Title: Proteins co-purifying with GFP-tagged FERONIA from untreated Arabidopsis thaliana rosettes, against a Lti6b-GFP control

FERONIA is a plasma-membrane receptor kinase that, together with LLG co-receptors, perceives endogenous RALF peptides and controls growth, cell wall properties, apoplastic pH and immunity. It is also a susceptibility factor for powdery mildew. GFP-tagged FERONIA was pulled down with anti-GFP beads from detergent extracts of untreated adult rosettes. Pull-downs of Lti6b-GFP, a small plasma-membrane marker, serve as the control for proteins that bind GFP, the beads or membranes nonspecifically.

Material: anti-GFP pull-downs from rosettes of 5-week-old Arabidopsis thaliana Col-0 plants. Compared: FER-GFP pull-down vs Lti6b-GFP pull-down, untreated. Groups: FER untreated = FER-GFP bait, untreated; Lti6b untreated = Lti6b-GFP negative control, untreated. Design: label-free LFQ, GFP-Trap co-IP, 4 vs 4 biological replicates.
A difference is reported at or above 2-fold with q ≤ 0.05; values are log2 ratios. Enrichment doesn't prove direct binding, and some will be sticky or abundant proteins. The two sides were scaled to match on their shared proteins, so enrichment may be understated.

Of 1451 proteins tested, 15 were enriched.

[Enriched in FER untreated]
Gene	Description	Log2 ratio	Same direction in
FER	Receptor-like protein kinase FERONIA	+8.7	4/4
GDPDL3	Glycerophosphodiester phosphodiesterase GDPDL3	+6.0	4/4
LECRK41	L-type lectin-domain containing receptor kinase IV.1	+2.4	4/4
LRR-RLK	Probable leucine-rich repeat receptor-like serine/threonine-protein kinase At3g14840	+2.3	4/4
GSTF7	Glutathione S-transferase F7	+1.9	4/4
PIP1-3	Aquaporin PIP1-3	+1.3	4/4
ABCG36	ABC transporter G family member 36	+1.3	4/4
PIP2-6	Probable aquaporin PIP2-6	+1.3	4/4
AHA1	ATPase 1, plasma membrane-type	+1.1	4/4
PIP2-7	Aquaporin PIP2-7	+1.1	4/4

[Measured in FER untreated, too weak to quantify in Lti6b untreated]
Gene	Protein	Replicates detected
At4g00300	Malectin-like domain-containing protein	4/4
CPK15/CPK21/CPK9	Calcium-dependent protein kinase 15	4/4
MIK2	MDIS1-interacting receptor like kinase 2	4/4
STP1	Sugar transport protein 1	4/4
At1g33170	Probable methyltransferase PMT18	4/4

Besides the bait, enriched proteins are mostly plasma-membrane residents: the proton pump AHA1, several PIP aquaporins, the ABC transporter ABCG36 and receptor kinases such as LecRK-IV.1 and MIK2. Co-purification of the proton pump fits FERONIA's known role in controlling apoplastic pH. Detergent co-immunoprecipitation can retain membrane neighbours, so enrichment does not prove direct binding.